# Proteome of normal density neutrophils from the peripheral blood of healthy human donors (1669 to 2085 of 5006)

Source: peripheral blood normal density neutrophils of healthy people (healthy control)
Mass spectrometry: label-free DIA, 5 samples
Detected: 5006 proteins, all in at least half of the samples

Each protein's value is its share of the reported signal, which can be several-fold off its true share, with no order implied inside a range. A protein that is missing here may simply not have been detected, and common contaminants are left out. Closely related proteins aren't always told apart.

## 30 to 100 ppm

ABR
ABRAXAS2
ACAD9
ACADS
ACOT9
ACSS2
ACTL6A
ADGRE3
ADPRS
AGTRAP
AHCYL2
AIP
AKAP13
AKR1B1
ALDH6A1
AOC1
AP1S2
APIP
APOOL
ARAP3
ARHGAP15
ARHGEF7
ARPC1A
ARPC5L
ARRDC1
ATP1B3
BANF1
BAZ1B
BMX
BOLA2
BTF3L4
C1QBP
CAPN7
CAPNS2
CD200R1
CD46
CD48
CDIPT
CHUK
CLEC5A
CMAS
COASY
COLGALT1
COPS6
COX6C
CRACR2A
CRIP1
CTPS2
CTR9
DAGLB
DAPK2
DCPS
DDX19B
DDX3X
DENND10
DLAT
DMXL2
DNAJA1
DNAJB1
DSTN
ECHS1
EIF4E
ELOB
ELOC
EML3
ENSA
ETFDH
EXOC3
EXOC4
F11R
FAM98B
FCER1G
FGD4
FGL2
FKBP4
FN3KRP
FNTA
GABARAPL2
GALNT1
GAR1
GBA1
GET3
GLA
GLB1
GLG1
GLTP
GM2A
GMFB
GNB4
GOLGA7
GPAA1
GSDMD
GTPBP1
HADH
HECTD3
HLA-B
HLA-E
HNRNPA0
HSPA4L
IFIT2
IFITM3
INPP4A
IRAG2
KIAA0513
KIF13A
KIF21B
KLC4
KRAS
LAMTOR3
LGALS1
LIG3
LMTK2
LPGAT1
LRRC25
LRRFIP2
LSM14A
MAP2K4
MAP3K3
MAPKAPK3
MAST3
MCU
MECP2
MGLL
MGST2
MGST3
MOB4
MPP1
MRE11
NACA
NDUFA10
NECAP2
NEDD8
NEK7
NRDC
NRM
NSUN2
NUDC
NUDT16
NUDT4
NUP107
NUP133
NUP160
NUP54
NUP85
OGFR
ORM2
OSBP
PABPN1
PAFAH1B2
PDHB
PDIA5
PDLIM5
PEF1
PGGT1B
PLCL2
PLPBP
PLRG1
PPP1R21
PPP1R3D
PPP4C
PPP5C
PREB
PRKACA
PRP4K
PRPF6
PRPSAP2
PTPN7
PXK
RAB19
RAB35
RAB43
RAB5A
RABIF
RALGAPB
RAP1GDS1
RAP2B
RAPGEF6
RASA2
RASSF5
RBM12
RBP7
RECQL
RELA
RER1
RFLNB
RIC8A
RIPK1
RNF20
RNPS1
RPL21
RPL31
RPL35A
RPRD1B
RPS10
RPS12
RPS20
RPS6KA5
SAP18
SCRN1
SCRN2
SEC16A
SELL
SF1
SF3A3
SFXN1
SH3GLB1
SIN3A
SIRPB1
SIRT7
SMDT1
SNRNP40
SNRPD1
SNU13
SNX17
SPCS3
SPG21
SPI1
SRP19
SRP54
SRP72
SRPK2
SRSF9
SSR4
STRIP1
SUMO1
SUPT6H
SUSD3
TAP2
TBC1D1
TBC1D15
TBCB
TGFB1
TLE3
TLR8
TMC6
TMCO1
TMED4
TMEM109
TMSB4X
TMX3
TRAPPC11
TRAPPC4
TRAPPC9
TRIOBP
TSC2
TSPAN14
TUBG1
TXNIP
UBA3
UFM1
VKORC1L1
VPS28
VPS33B
VPS41
VSIR
WASHC2C
XRN2
YBX1

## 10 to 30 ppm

ABHD14B
ABRACL
AK3
ALG9
ANTXR2
ANXA2
ARAF
ARHGAP18
ARHGAP27
ARL8A
ARMC8
ASRGL1
ATAD3A
ATP5ME
ATP5PB
ATP8B4
CAB39L
CAPRIN1
CC2D1A
CDKN2AIP
CEBPB
CHMP3
CHORDC1
CIAO1
CISD2
CNOT1
COPZ1
CPSF1
CSDE1
CUL1
CYB5R4
CYC1
CYCS
CYLD
CYTH4
DARS2
DDAH1
DGKZ
DIP2A
DIS3
DLST
DNPEP
DPP9
DTNBP1
EDF1
EIF1
EIF2AK4
EIF4G1
EIF5B
ENTPD1
ERMP1
FAM114A2
FARSA
FCGR3A
FPGT
GALC
GALM
GALNT2
GCLC
GHITM
GLRX3
GPAT3
HDHD2
HNRNPLL
IFIT3
IGHA2
IGLC2/IGLC3
IKBKB
IKBKG
IL18
INPP1
IPO9
IRAK3
IRAK4
IRF3
ITGA9
ITIH4
IVD
LNPEP
LRPPRC
LRRC47
LSM8
LST1
MFAP1
MICU2
MROH1
MTOR
MYCBP
MYH14
NCBP1
NCK2
NCLN
NIN
NLRX1
NUDT2
NUP153
NUP62
NUP98
NXF1
OAS3
PAPSS1
PBRM1
PDK3
PNN
PPA2
PPP1R18
PRPF4
PSAT1
PSIP1
PSMB7
PSMF1
QDPR
RABGGTA
RAP1GAP2
RBM8A
RBPJ
RMDN1
RNASEL
RPL11
RPL34
RTCA
SBF1
SEPHS1
SERBP1
SH3GLB2
SKIC2
SPART
SPNS1
SPTB
SRP68
SSH3
STAT5B
STK24
STK38L
STXBP3
SUCLA2
TAOK1
TFAM
THOC2
TMA7
TMED2
TMEM205
TMT1A
TP53I3
TRAF3IP3
TTC1
TUBA3C/TUBA3D
TUBGCP3
UBE2D1
USP8
VAV3
VCPIP1
VPS36
VPS4A
VPS51
WDR11
WDR37
ZC3HAV1
ZMPSTE24